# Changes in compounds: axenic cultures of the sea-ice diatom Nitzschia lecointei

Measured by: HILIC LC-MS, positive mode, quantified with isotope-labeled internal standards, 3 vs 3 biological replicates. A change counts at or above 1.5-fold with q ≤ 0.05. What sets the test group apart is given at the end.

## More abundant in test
metabolite	factor	q
Tyrosine	6.8-fold	3e-08
Hypotaurine	6.7-fold	3e-08
N6-Acetyllysine	2.9-fold	0.0002
S-Adenosylmethionine	2.4-fold	4e-06
Asparagine	1.8-fold	0.0005
Sarcosine	1.7-fold	0.0002
Carnitine	1.7-fold	0.0002

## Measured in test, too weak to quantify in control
molecule	replicates_detected
Homarine	3/3

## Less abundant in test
metabolite	factor	q
Homoserine	2.8-fold	1e-06
Choline	2.4-fold	3e-06
Betonicine	2-fold	0.0001
Aspartic acid	1.9-fold	0.0002
Dimethylsulfoniopropionate	1.7-fold	0.0001
Proline	1.6-fold	0.0006
Alanine	1.5-fold	0.0006

The two groups: 4 °C vs -1 °C, both at salinity 32. The sea-ice diatom Nitzschia lecointei was grown at 4 °C or -1 °C, both in seawater of salinity 32. The warmer condition is the test and the colder one the reference. Intracellular betaines, DMSP and free amino acids were measured by targeted HILIC LC-MS in positive ion mode.

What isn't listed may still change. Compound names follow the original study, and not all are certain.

Tyrosine and hypotaurine rise most strongly at the warmer temperature. Homoserine, choline, aspartate, proline and DMSP are lower. Homarine was detected only in the warmer cultures.